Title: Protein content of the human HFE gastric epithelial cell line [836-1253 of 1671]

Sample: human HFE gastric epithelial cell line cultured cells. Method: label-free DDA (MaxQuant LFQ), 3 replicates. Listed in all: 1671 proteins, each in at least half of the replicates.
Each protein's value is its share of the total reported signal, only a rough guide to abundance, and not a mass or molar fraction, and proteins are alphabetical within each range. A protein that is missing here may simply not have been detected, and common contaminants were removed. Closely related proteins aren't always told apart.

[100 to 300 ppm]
Acetyl-CoA carboxylase 1 (ACACA); Apoptotic chromatin condensation inducer in the nucleus (ACIN1); Cytoplasmic aconitate hydratase (ACO1); Peroxisomal acyl-coenzyme A oxidase 1 (ACOX1); Actin-like protein 6A (ACTL6A); Double-stranded RNA-specific adenosine deaminase (ADAR); AH receptor-interacting protein (AIP); 4-trimethylaminobutyraldehyde dehydrogenase (ALDH9A1); Fructose-bisphosphate aldolase C (ALDOC); Aminopeptidase N (ANPEP); AP-1 complex subunit gamma-1 (AP1G1); AP-2 complex subunit mu (AP2M1); AP-3 complex subunit delta-1 (AP3D1); Acylamino-acid-releasing enzyme (APEH); ADP-ribosylation factor-like protein 3 (ARL3); Actin-related protein 2/3 complex subunit 5 (ARPC5); Actin-related protein 2/3 complex subunit 5-like protein (ARPC5L); Sodium/potassium-transporting ATPase subunit beta-3 (ATP1B3); BAG family molecular chaperone regulator 2 (BAG2); Transcription factor BTF3 homolog 4 (BTF3L4); eIF5-mimic protein 1 (BZW2); Catalase (CAT); Cadherin-2 (CDH2).
Cofilin-2 (CFL2); CCR4-NOT transcription complex subunit 1 (CNOT1); Collagen alpha-1(VI) chain (COL6A1); Catechol O-methyltransferase (COMT); COP9 signalosome complex subunit 2 (COPS2); COP9 signalosome complex subunit 3 (COPS3); COP9 signalosome complex subunit 4 (COPS4); Coatomer subunit zeta-1 (COPZ1); Adapter molecule crk (CRK); Catenin alpha-2 (CTNNA2); Cytochrome b5 type B (CYB5B); Cytochrome c (CYCS); CYFIP-related Rac1 interactor B (CYRIB); Dolichyl-diphosphooligosaccharide--protein glycosyltransferase subunit DAD1 (DAD1); DAZ-associated protein 1 (DAZAP1); Drebrin-like protein (DBNL); Dynactin subunit 2 (DCTN2); ATP-dependent RNA helicase DDX18 (DDX18); ATP-dependent RNA helicase DDX42 (DDX42); Protein diaphanous homolog 1 (DIAPH1); DnaJ homolog subfamily A member 1 (DNAJA1); DnaJ homolog subfamily B member 1 (DNAJB1); DnaJ homolog subfamily C member 8 (DNAJC8).
Developmentally-regulated GTP-binding protein 1 (DRG1); Early endosome antigen 1 (EEA1); Eukaryotic translation elongation factor 1 epsilon-1 (EEF1E1); EF-hand domain-containing protein D2 (EFHD2); Eukaryotic translation initiation factor 3 subunit K (EIF3K); Eukaryotic initiation factor 4A-II (EIF4A2); Eukaryotic translation initiation factor 5 (EIF5); Elongin-C (ELOC); ER membrane protein complex subunit 1 (EMC1); Enhancer of rudimentary homolog (ERH); Protein FAM98B (FAM98B); Fermitin family homolog 2 (FERMT2); Glutamine amidotransferase-like class 1 domain-containing protein 3, mitochondrial (GATD3); Glyoxalase domain-containing protein 4 (GLOD4); Guanine nucleotide-binding protein G(I)/G(S)/G(O) subunit gamma-12 (GNG12); Glutathione S-transferase Mu 3 (GSTM3); General transcription factor IIF subunit 2 (GTF2F2); Host cell factor 1 (HCFC1); Probable E3 ubiquitin-protein ligase HERC4 (HERC4); Beta-hexosaminidase subunit beta (HEXB); Isocitrate dehydrogenase [NADP], mitochondrial (IDH2); Insulin-like growth factor 2 mRNA-binding protein 1 (IGF2BP1); Insulin-like growth factor 2 mRNA-binding protein 2 (IGF2BP2).
Importin-4 (IPO4); Inosine triphosphate pyrophosphatase (ITPA); Jupiter microtubule associated homolog 1 (JPT1); Importin subunit alpha-3 (KPNA4); Vesicular integral-membrane protein VIP36 (LMAN2); Luc7-like protein 3 (LUC7L3); Proliferation marker protein Ki-67 (MKI67); MMS19 nucleotide excision repair protein homolog (MMS19); Large ribosomal subunit protein bL12m (MRPL12/SLC25A10); DNA mismatch repair protein Msh2 (MSH2); Cytochrome c oxidase subunit 2 (MT-CO2); S-methyl-5'-thioadenosine phosphorylase (MTAP); Exosome RNA helicase MTR4 (MTREX); MYG1 exonuclease (MYG1); Alpha-soluble NSF attachment protein (NAPA); Condensin complex subunit 3 (NCAPG); Condensin complex subunit 2 (NCAPH); NAD(P) transhydrogenase, mitochondrial (NNT); Nucleolar and coiled-body phosphoprotein 1 (NOLC1); Nuclear protein localization protein 4 homolog (NPLOC4); Nuclear pore complex protein Nup155 (NUP155); Oxysterol-binding protein 1 (OSBP); Polyadenylate-binding protein 2 (PABPN1/BCL2L2).
Protein-L-isoaspartate(D-aspartate) O-methyltransferase (PCMT1); PDZ and LIM domain protein 4 (PDLIM4); PDZ and LIM domain protein 5 (PDLIM5); Xaa-Pro dipeptidase (PEPD); Phosphatidylinositol-binding clathrin assembly protein (PICALM); Peptidyl-prolyl cis-trans isomerase NIMA-interacting 1 (PIN1); 1-phosphatidylinositol 4,5-bisphosphate phosphodiesterase gamma-1 (PLCG1); Pinin (PNN); Peptidyl-prolyl cis-trans isomerase-like 1 (PPIL1); Protein phosphatase 1 regulatory subunit 12A (PPP1R12A); cAMP-dependent protein kinase type I-alpha regulatory subunit (PRKAR1A); Ribose-phosphate pyrophosphokinase 2 (PRPS2); PC4 and SFRS1-interacting protein (PSIP1); Proteasome subunit beta type-2 (PSMB2); 26S proteasome non-ATPase regulatory subunit 14 (PSMD14); 26S proteasome non-ATPase regulatory subunit 5 (PSMD5); 26S proteasome non-ATPase regulatory subunit 7 (PSMD7); Paraspeckle component 1 (PSPC1); Retinol dehydrogenase 11 (RDH11); Replication factor C subunit 4 (RFC4); Regulation of nuclear pre-mRNA domain-containing protein 1B (RPRD1B); Deoxynucleoside triphosphate triphosphohydrolase SAMHD1 (SAMHD1); Small COPII coat GTPase SAR1A (SAR1A).
Vesicle-trafficking protein SEC22b (SEC22B); Protein transport protein Sec24C (SEC24C); Plasminogen activator inhibitor 2 (SERPINB2); Endophilin-A2 (SH3GL1); Neutral amino acid transporter B(0) (SLC1A5); SWI/SNF-related matrix-associated actin-dependent regulator of chromatin subfamily A member 5 (SMARCA5); SWI/SNF complex subunit SMARCC2 (SMARCC2); Structural maintenance of chromosomes protein 3 (SMC3); Structural maintenance of chromosomes protein 4 (SMC4); Spermine synthase (SMS); U5 small nuclear ribonucleoprotein 40 kDa protein (SNRNP40); SNW domain-containing protein 1 (SNW1); Spermidine synthase (SRM); Serrate RNA effector molecule homolog (SRRT); Signal transducer and activator of transcription 1-alpha/beta (STAT1); Serine/threonine-protein kinase 24 (STK24); Protein SGT1 homolog (SUGT1); Thymidine kinase, cytosolic (TK1); Transmembrane emp24 domain-containing protein 10 (TMED10); Transmembrane emp24 domain-containing protein 9 (TMED9); 182 kDa tankyrase-1-binding protein (TNKS1BP1); Tensin-3 (TNS3); Mitochondrial import receptor subunit TOM34 (TOMM34).
Torsin-1A-interacting protein 1 (TOR1AIP1); Cellular tumor antigen p53 (TP53); TP53-binding protein 1 (TP53BP1); Transformer-2 protein homolog beta (TRA2B); Twinfilin-2 (TWF2); Thioredoxin domain-containing protein 12 (TXNDC12); UDP-N-acetylhexosamine pyrophosphorylase (UAP1); Ubiquitin-like modifier-activating enzyme 6 (UBA6); Ubiquitin-conjugating enzyme E2 K (UBE2K); UBX domain-containing protein 1 (UBXN1); Ubiquitin recognition factor in ER-associated degradation protein 1 (UFD1); Uridine 5'-monophosphate synthase (UMPS); BUB3-interacting and GLEBS motif-containing protein ZNF207 (ZNF207); Zinc finger protein 384 (ZNF384).

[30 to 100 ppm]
ATP-binding cassette sub-family F member 2 (ABCF2); Complex I assembly factor ACAD9, mitochondrial (ACAD9); Low molecular weight phosphotyrosine protein phosphatase (ACP1); Alkyldihydroxyacetonephosphate synthase, peroxisomal (AGPS); Aminoacyl tRNA synthase complex-interacting multifunctional protein 2 (AIMP2); Aldo-keto reductase family 1 member A1 (AKR1A1); Aldehyde dehydrogenase 1A1 (ALDH1A1); AP-1 complex subunit mu-1 (AP1M1); AP-3 complex subunit beta-1 (AP3B1); DCC-interacting protein 13-beta (APPL2); Adenine phosphoribosyltransferase (APRT); ADP-ribosylation factor 6 (ARF6); Rho GTPase-activating protein 1 (ARHGAP1); Rho guanine nucleotide exchange factor 1 (ARHGEF1); ATPase family AAA domain-containing protein 3A (ATAD3A); ATP synthase peripheral stalk subunit d, mitochondrial (ATP5PD); V-type proton ATPase subunit H (ATP6V1H); Ataxin-10 (ATXN10); Tyrosine-protein kinase BAZ1B (BAZ1B); Flavin reductase (NADPH) (BLVRB); Cysteine--tRNA ligase, cytoplasmic (CARS1); Cell division cycle and apoptosis regulator protein 1 (CCAR1); Coiled-coil domain-containing protein 6 (CCDC6); Cyclin-dependent kinase 2 (CDK2); Cyclin-dependent kinase 4 (CDK4); Coiled-coil-helix-coiled-coil-helix domain-containing protein 2 (CHCHD2/CHCHD2P9); MICOS complex subunit MIC19 (CHCHD3).
Charged multivesicular body protein 5 (CHMP5); Cysteine and histidine-rich domain-containing protein 1 (CHORDC1); Clathrin interactor 1 (CLINT1); ATP-dependent clpX-like chaperone, mitochondrial (CLPX); UMP-CMP kinase (CMPK1); Collagen alpha-2(I) chain (COL1A2); Procollagen galactosyltransferase 1 (COLGALT1); Coatomer subunit epsilon (COPE); Coatomer subunit gamma-2 (COPG2); COP9 signalosome complex subunit 6 (COPS6); COP9 signalosome complex subunit 7a (COPS7A); Oxygen-dependent coproporphyrinogen-III oxidase, mitochondrial (CPOX); Serine/threonine-protein phosphatase CPPED1 (CPPED1); Cleavage and polyadenylation specificity factor subunit 7 (CPSF7); Cysteine-rich protein 2 (CRIP2); Casein kinase II subunit alpha' (CSNK2A2); Cysteine and glycine-rich protein 2 (CSRP2); Cullin-2 (CUL2); Cullin-3 (CUL3); Cullin-4B (CUL4B); CXXC motif containing zinc binding protein (CZIB); N(G),N(G)-dimethylarginine dimethylaminohydrolase 1 (DDAH1); Probable ATP-dependent RNA helicase DDX47 (DDX47); DNA fragmentation factor subunit alpha (DFFA); Delta(24)-sterol reductase (DHCR24); Exosome complex exonuclease RRP44 (DIS3); DnaJ homolog subfamily A member 2 (DNAJA2).
DnaJ homolog subfamily C member 9 (DNAJC9); Dynamin-1 (DNM1); DNA (cytosine-5)-methyltransferase 1 (DNMT1); Dystonin (DST); Cytoplasmic dynein 1 light intermediate chain 1 (DYNC1LI1); Dynein light chain Tctex-type 1 (DYNLT1); Probable rRNA-processing protein EBP2 (EBNA1BP2); Proteasome adapter and scaffold protein ECM29 (ECPAS); Translation initiation factor eIF2B subunit alpha (EIF2B1); Translation initiation factor eIF2B subunit delta (EIF2B4); Zinc phosphodiesterase ELAC protein 2 (ELAC2); Erlin-2 (ERLIN2); Endoplasmic reticulum resident protein 44 (ERP44); Constitutive coactivator of PPAR-gamma-like protein 1 (FAM120A); Protein FAM162A (FAM162A); Squalene synthase (FDFT1); Ferrochelatase, mitochondrial (FECH); Peptidyl-prolyl cis-trans isomerase FKBP10 (FKBP10); Peptidyl-prolyl cis-trans isomerase FKBP8 (FKBP8); Flotillin-2 (FLOT2); RNA-binding protein FXR2 (FXR2); Galactokinase (GALK1); Golgi-specific brefeldin A-resistance guanine nucleotide exchange factor 1 (GBF1); ATPase GET3 (GET3); Elongation factor G, mitochondrial (GFM1); Glutamine--fructose-6-phosphate aminotransferase [isomerizing] 2 (GFPT2); Gamma-glutamylcyclotransferase (GGCT).
Growth factor receptor-bound protein 2 (GRB2); Glycogen synthase kinase-3 beta (GSK3B); GTP-binding protein 4 (GTPBP4); Histone H1.1 (H1-1); Histone H1.10 (H1-10); Hydroxyacyl-coenzyme A dehydrogenase, mitochondrial (HADH); 3-hydroxyisobutyrate dehydrogenase, mitochondrial (HIBADH); Heterogeneous nuclear ribonucleoprotein H2 (HNRNPH2); Very-long-chain 3-oxoacyl-CoA reductase (HSD17B12); Heat shock 70 kDa protein 13 (HSPA13); Hsp70-binding protein 1 (HSPBP1); Isocitrate dehydrogenase [NAD] subunit alpha, mitochondrial (IDH3A); Isocitrate dehydrogenase [NAD] subunit beta, mitochondrial (IDH3B); Inverted formin-2 (INF2); Integrin alpha-3 (ITGA3); Integrin alpha-5 (ITGA5); Jupiter microtubule associated homolog 2 (JPT2); Kinesin-like protein KIF2A (KIF2A); Importin subunit alpha-5 (KPNA1); Lysosome-associated membrane glycoprotein 1 (LAMP1); La-related protein 1 (LARP1); Lipoma-preferred partner (LPP); Leucine-rich repeat flightless-interacting protein 1 (LRRFIP1); Lanosterol synthase (LSS); Putative RNA-binding protein Luc7-like 2 (LUC7L2/FMC1); Cation-dependent mannose-6-phosphate receptor (M6PR); Melanoma-associated antigen D2 (MAGED2).
Protein mago nashi homolog (MAGOH/MAGOHB); Mitogen-activated protein kinase 1 (MAPK1); Mitochondrial antiviral-signaling protein (MAVS); Muscleblind-like protein 1 (MBNL1); Membrane-bound acylglycerophosphatidylinositol O-acyltransferase MBOAT7 (MBOAT7); Malignant T-cell-amplified sequence 1 (MCTS1); LRP chaperone MESD (MESD); Methionine aminopeptidase 1 (METAP1); Mannosyl-oligosaccharide glucosidase (MOGS); Myeloid-derived growth factor (MYDGF); Myosin light chain kinase, smooth muscle (MYLK); Unconventional myosin-Ib (MYO1B); N-alpha-acetyltransferase 10 (NAA10); N-alpha-acetyltransferase 15, NatA auxiliary subunit (NAA15); RNA cytidine acetyltransferase (NAT10); Nck-associated protein 1 (NCKAP1); BOS complex subunit NCLN (NCLN); Protein NDRG3 (NDRG3); NADH dehydrogenase [ubiquinone] 1 alpha subcomplex subunit 10, mitochondrial (NDUFA10); NADH dehydrogenase [ubiquinone] 1 alpha subcomplex subunit 9, mitochondrial (NDUFA9); NADH dehydrogenase [ubiquinone] 1 beta subcomplex subunit 10 (NDUFB10); NADH-ubiquinone oxidoreductase 75 kDa subunit, mitochondrial (NDUFS1); NADH dehydrogenase [ubiquinone] iron-sulfur protein 3, mitochondrial (NDUFS3); NADH dehydrogenase [ubiquinone] flavoprotein 1, mitochondrial (NDUFV1); Ubiquitin-like protein NEDD8 (NEDD8); MKI67 FHA domain-interacting nucleolar phosphoprotein (NIFK); Nuclear ubiquitous casein and cyclin-dependent kinase substrate 1 (NUCKS1).
Nuclear pore complex protein Nup160 (NUP160); Nuclear pore complex protein Nup214 (NUP214); Nuclear transport factor 2 (NUTF2); Serine/threonine-protein kinase OSR1 (OXSR1); Protein kinase C and casein kinase substrate in neurons protein 2 (PACSIN2); PALM2-AKAP2 fusion protein (PALM2AKAP2); Bifunctional 3'-phosphoadenosine 5'-phosphosulfate synthase 2 (PAPSS2); Alpha-parvin (PARVA); Programmed cell death protein 5 (PDCD5); Pyruvate dehydrogenase E1 component subunit alpha, somatic form, mitochondrial (PDHA1); Pyruvate dehydrogenase E1 component subunit beta, mitochondrial (PDHB); Sister chromatid cohesion protein PDS5 homolog A (PDS5A); Pyridoxal-dependent decarboxylase domain-containing protein 1 (PDXDC1); Pescadillo homolog (PES1); ATP-dependent 6-phosphofructokinase, muscle type (PFKM); Membrane-associated progesterone receptor component 1 (PGRMC1); 14 kDa phosphohistidine phosphatase (PHPT1); GPI-anchor transamidase component PIGS (PIGS); Phosphatidylinositol transfer protein beta isoform (PITPNB); Presequence protease, mitochondrial (PITRM1); 5'-3' exonuclease PLD3 (PLD3); Mitochondrial-processing peptidase subunit alpha (PMPCA); DNA-directed RNA polymerase II subunit RPB2 (POLR2B); Inorganic pyrophosphatase 2, mitochondrial (PPA2); Phostensin (PPP1R18); Protein phosphatase 1 regulatory subunit 7 (PPP1R7); Serine/threonine-protein phosphatase 2A 55 kDa regulatory subunit B alpha isoform (PPP2R2A/PPP2R2D).
Serine/threonine-protein phosphatase 5 (PPP5C); cAMP-dependent protein kinase catalytic subunit alpha (PRKACA/PRKACB); Protein kinase C alpha type (PRKCA/PRKCB); Protein arginine N-methyltransferase 5 (PRMT5); U4/U6 small nuclear ribonucleoprotein Prp4 (PRPF4); Pre-mRNA-processing factor 6 (PRPF6); Phosphoribosyl pyrophosphate synthase-associated protein 1 (PRPSAP1); Proteasome subunit alpha type-3 (PSMA3); Proteasome subunit beta type-5 (PSMB5); Proteasome subunit beta type-7 (PSMB7); 26S proteasome non-ATPase regulatory subunit 8 (PSMD8); Proteasome activator complex subunit 1 (PSME1); Proteasome inhibitor PI31 subunit (PSMF1); Pentatricopeptide repeat-containing protein 1, mitochondrial (PTCD1); Prostaglandin E synthase 2 (PTGES2); Peptidyl-tRNA hydrolase 2, mitochondrial (PTRH2); Paxillin (PXN); Glycogen phosphorylase, liver form (PYGL); Ras-related protein Rab-18 (RAB18); Ras-related protein Rab-3B (RAB3B); Double-strand-break repair protein rad21 homolog (RAD21); UV excision repair protein RAD23 homolog B (RAD23B); mRNA export factor RAE1 (RAE1); Ankycorbin (RAI14); Ras-related protein Ral-A (RALA); RNA-binding protein 4 (RBM4/RBM4B); Transcription factor p65 (RELA).
Replication factor C subunit 2 (RFC2); Replication factor C subunit 5 (RFC5); RNA-binding protein with serine-rich domain 1 (RNPS1); Replication protein A 14 kDa subunit (RPA3); RNA polymerase II-associated protein 3 (RPAP3); Large ribosomal subunit protein eL31 (RPL31); Large ribosomal subunit protein eL38 (RPL38); Small ribosomal subunit protein eS24 (RPS24); Ribosomal protein eS27-like (RPS27L); Ribonucleoside-diphosphate reductase subunit M2 (RRM2); RRP12-like protein (RRP12); Ras suppressor protein 1 (RSU1); Protein S100-A11 (S100A11); Spliceosome associated factor 3, U4/U6 recycling protein (SART3); Ribosome maturation protein SBDS (SBDS); Secretory carrier-associated membrane protein 3 (SCAMP3); SEC23-interacting protein (SEC23IP); Translocation protein SEC63 homolog (SEC63); Septin-8 (SEPTIN8); Actin-histidine N-methyltransferase (SETD3); Splicing factor 1 (SF1); Splicing factor 3A subunit 2 (SF3A2); 14-3-3 protein sigma (SFN); SH3 domain-binding glutamic acid-rich-like protein 3 (SH3BGRL3); Serine hydroxymethyltransferase, cytosolic (SHMT1); Superkiller complex protein 8 (SKIC8); Monocarboxylate transporter 1 (SLC16A1).
Monocarboxylate transporter 4 (SLC16A3); Electrogenic aspartate/glutamate antiporter SLC25A13, mitochondrial (SLC25A13); SRA stem-loop-interacting RNA-binding protein, mitochondrial (SLIRP); STE20-like serine/threonine-protein kinase (SLK); SAFB-like transcription modulator (SLTM); Small acidic protein (SMAP); WD40 repeat-containing protein SMU1 (SMU1); Sorting nexin-5 (SNX5); Protein SON (SON); Serine palmitoyltransferase 1 (SPTLC1); Signal recognition particle subunit SRP54 (SRP54); Serine/arginine-rich splicing factor 11 (SRSF11); Succinate--CoA ligase [ADP/GDP-forming] subunit alpha, mitochondrial (SUCLG1); Synapse-associated protein 1 (SYAP1); TATA-binding protein-associated factor 2N (TAF15); Tax1-binding protein 3 (TAX1BP3); FAST kinase domain-containing protein 4 (TBRG4); Protein-glutamine gamma-glutamyltransferase 2 (TGM2); Mitochondrial import inner membrane translocase subunit TIM44 (TIMM44); Calcium load-activated calcium channel (TMCO1); Voltage-gated monoatomic cation channel TMEM109 (TMEM109); Transmembrane protein 14C (TMEM14C); Putative divalent cation/proton antiporter TMEM165 (TMEM165); Tropomodulin-3 (TMOD3); Thioredoxin-related transmembrane protein 1 (TMX1); Mitochondrial import receptor subunit TOM22 homolog (TOMM22); Pachytene checkpoint protein 2 homolog (TRIP13).
tRNA methyltransferase 10 homolog C (TRMT10C); Multifunctional methyltransferase subunit TRM112-like protein (TRMT112); Tubulin--tyrosine ligase-like protein 12 (TTLL12); Tubulin alpha-1C chain (TUBA1C); Alpha-taxilin (TXLNA); U2 snRNP-associated SURP motif-containing protein (U2SURP); NEDD8-activating enzyme E1 catalytic subunit (UBA3); SUMO-conjugating enzyme UBC9 (UBE2I); Ubiquitin-conjugating enzyme E2 variant 2 (UBE2V2); Nucleolar transcription factor 1 (UBTF); E3 ubiquitin-protein ligase UHRF1 (UHRF1); Cytochrome b-c1 complex subunit 9 (UQCR10); General vesicular transport factor p115 (USO1); Ubiquitin carboxyl-terminal hydrolase 39 (USP39); Ubiquitin carboxyl-terminal hydrolase 9X (USP9X); Vasodilator-stimulated phosphoprotein (VASP); Vacuolar protein sorting-associated protein 26A (VPS26A); Vacuolar protein sorting-associated protein 29 (VPS29); Vacuolar protein sorting-associated protein VTA1 homolog (VTA1); WD repeat-containing protein 5 (WDR5); Exportin-5 (XPO5); Synaptobrevin homolog YKT6 (YKT6); Zinc finger RNA-binding protein (ZFR).